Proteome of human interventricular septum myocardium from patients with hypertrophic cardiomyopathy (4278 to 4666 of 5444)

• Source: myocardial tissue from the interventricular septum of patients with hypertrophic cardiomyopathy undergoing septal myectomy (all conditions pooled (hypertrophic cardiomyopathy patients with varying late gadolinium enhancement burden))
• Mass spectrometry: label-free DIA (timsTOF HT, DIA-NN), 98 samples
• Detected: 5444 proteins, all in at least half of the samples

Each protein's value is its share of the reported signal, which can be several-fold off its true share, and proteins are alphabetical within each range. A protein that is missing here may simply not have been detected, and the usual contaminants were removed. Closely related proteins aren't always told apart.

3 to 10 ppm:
• A0A5C2FUK5 – IGL c688_light_IGKV3-20_IGKJ4
• A0A5C2FW10 – IGL c1201_light_IGKV1D-39_IGKJ5
• A0A5C2FXX3 – IGL c1494_light_IGKV3-15_IGKJ5
• A0A5C2FYB1 – IGL c1156_light_IGKV3-20_IGKJ2
• A0A5C2G0Y1 – IGL c2106_light_IGKV3-20_IGKJ4
• A0A5C2G2D0 – IGL c3431_light_IGKV3-20_IGKJ3
• A0A5C2G797 – IGH c198_heavy__IGHV3-48_IGHD2-21_IGHJ4
• A0A5C2GC89 – IGH + IGL c203_light_IGLV1-40_IGLJ2
• A0A5C2GGF5 – IGL c499_light_IGKV1-5_IGKJ2
• A0A5C2GIC6 – IG c177_heavy_IGHV4-4_IGHD6-6_IGHJ4
• A0A5C2GK45 – IG c121_light_IGLV1-44_IGLJ2
• A0A5C2GL90 – IG c96_heavy_IGHV3-48_IGHD4-17_IGHJ6
• A0A5C2GQG7 – IG c1636_heavy_IGHV4-34_IGHD3-10_IGHJ6
• A0A5C2GU22 – IG c1432_light_IGLV3-21_IGLJ1
• A0A5C2GU73 – IG c857_light_IGLV3-21_IGLJ2
• A0A5C2H1W2 – IG c1918_light_IGLV1-51_IGLJ3
• AAMP
• ABHD2
• ABTB2
• ACACA
• ADCK1
• ADCY9
• ADPGK
• AFAP1L1
• AGTPBP1
• AIFM2
• AKAP9
• ALCAM
• ALG2
• ALG5
• ALPL
• ALS2
• AMOTL1
• AMOTL2
• ANKRD13A
• ANKS1A
• ANO10
• ANTXR2
• AP3S1
• APOM
• APPL2
• ARHGAP5
• ARHGEF10L
• ARID1A
• ARL5A
• ARL6IP1
• ASCC1
• ATG7
• ATP1B4
• ATP5MF-PTCD1
• ATP8A1
• ATP9A
• B7ZAJ8 – Distal membrane-arm assembly complex protein 2
• BACC1
• BCCIP
• BCL2
• BCL2L2
• BIN3
• BNIP3L
• BOLA1
• BORCS6
• BORCS7
• BRCC3
• BTD
• BTN2A1
• BTNL9
• BUD31
• CACNB2
• CARNS1
• CCDC186
• CCDC43
• CCDC9
• CCN5
• CCPG1
• CD276
• CD38
• CDC34
• CEND1
• CENPV
• CFHR2
• CMTR1
• COG1
• COLEC12
• COMMD7
• COPRS
• CRIM1
• CRPPA
• CRYZL1
• CSTF3
• CTIF
• CTPS2
• CYLD
• DAB2
• DCTN5
• DCUN1D2
• DDX28
• DECR2
• DEGS1
• DIAPH2
• DIP2A
• DKK3
• DLGAP4
• DNAAF5
• DNAJC2
• DOCK5
• DPH5
• DPH6
• DUSP26
• EIF4E2
• ELN
• ELP1
• ELP3
• EML4
• EPHA2
• EPN2
• EPS8
• EXOSC4
• EXOSC6
• F3
• F7
• FAM114A1
• FAM210B
• FAP
• FBXL18
• FBXO2
• FBXO21
• FGF12
• FGGY
• FILIP1L
• FLYWCH2
• FOCAD
• FTO
• GAS2
• GASK1B
• GDAP1
• GGA1
• GGA3
• GGH
• GNL1
• GOLGA5
• GPR107
• GPRC5B
• GRAMD4
• GRWD1
• GSDME
• GSTM4
• GTPBP3
• HACD2
• HAPLN3
• HECW2
• HEMK2
• HGH1
• HIF1AN
• HLA-DPA1
• HMGN1
• HOGA1
• HYCC1
• ICAM2
• IDI1
• IFI30
• IGF2
• IGFBP6
• IGHA2
• IGHV2-70D
• IGHV3-49
• IGSF1
• IQSEC1
• ITGA2B
• ITSN2
• JPH1
• KIF1C
• KIF21A
• KLHL21
• LAMA3
• LAS1L
• LIPE
• LLGL1
• LPCAT4
• LRRC10
• MAD1L1
• MAN1A2
• MAN2B2
• MAP4K4
• MCL1
• MEAK7
• METTL15
• METTL3
• MGMT
• MID1
• MIEF1
• MIF4GD
• MIGA2
• MINDY1
• MKRN1
• MMP2
• MOCS3
• MRM1
• MRPL30
• MRPL51
• MSH2
• MTRF1L
• MTUS1
• MUSTN1
• MVD
• MX2
• MYBBP1A
• MYCBP2
• NAA20
• NAA35
• NAPB
• NAV1
• NBEA
• NCOA2
• NECAP2
• NFIA
• NFIB
• NGLY1
• NME7
• NRBP2
• NTN1
• NUDCD1
• NUDT14
• NUMB
• NUP153
• NUP160
• NUP188
• NXN
• OSGEPL1
• OTUD4
• OTUD6B
• OXNAD1
• OXR1
• PACS2
• PAK1
• PAMR1
• PATJ
• PCDH1
• PCDH7
• PCID2
• PCM1
• PCMTD1
• PCNT
• PDK4
• PDS5B
• PIK3CA
• PIK3R4
• PIR
• PKIA
• PLA2G2A
• PLAAT3
• PLBD1
• PLCD1
• PLD1
• PLEKHF1
• PLSCR4
• PLXNA2
• POF1B
• POLR1C
• POLR2E
• POLR2H
• POLR2I
• PPCDC
• PPP1R9B
• PPP2R2D
• PPP3CB
• PPP3CC
• PRKN
• PRODH
• PRXL2B
• PSMB10
• PTBP2
• PTDSS1
• PTGS1
• PTP4A1
• PTPRA
• PTPRG
• PXDNL
• PXMP2
• PYCARD
• PYCR2
• PYM1
• Q8N237 – cDNA FLJ34965 fis, clone NTONG2004308
• Q96GD7 – CSDA protein
• RAB22A
• RANBP3
• RAP1GAP2
• RAPH1
• RBM17
• RECK
• REPS1
• RETREG3
• RGS3
• RGS6
• RNF170
• RNF181
• RNF207
• RSL1D1
• RWDD4
• SAFB2
• SAMD4A
• SART1
• SBF1
• SCN2B
• SDF2
• SEH1L
• SELENOH
• SELENOM
• SELENOO
• SFXN2
• SH3RF2
• SIL1
• SLC15A4
• SLC25A40
• SLC27A3
• SLC38A1
• SLC41A3
• SLC9A1
• SLFN5
• SLTM
• SMAD2
• SMARCA2
• SMPD1
• SNAPIN
• SNRPC
• SPECC1L
• SPG21
• SPRYD7
• SPTLC1
• SRSF9
• SSC5D
• STAG1
• STAT6
• STK25
• STK38
• STRN4
• STX2
• SZRD1
• TACC1
• TBC1D1
• TBC1D13
• TBC1D9B
• TCF25
• TENM2
• TGOLN2
• THOC2
• TIMM23
• TM9SF1
• TMBIM6
• TMED5
• TMEM106B
• TMEM119
• TMEM165
• TMEM263
• TMOD2
• TMUB2
• TNFRSF12A
• TOR1A
• TOR1B
• TP53BP1
• TRAF6
• TRAM1
• TRIM26
• TSPAN14
• TTYH2
• TWF1
• TXNDC9
• TXNL4A
• U2SURP
• UBE2E2
• UCKL1
• ULK3
• UVSSA
• V9H1D9 – Alpha globin
• VEZT
• VPS13D
• VPS41
• VPS50
• VPS53
• WDR18
• WDR48
• WIPF1
• WIZ
• XPOT
• YTHDC1
• ZC3H14
• ZC3HC1
• ZER1
• ZNF330
• ZZEF1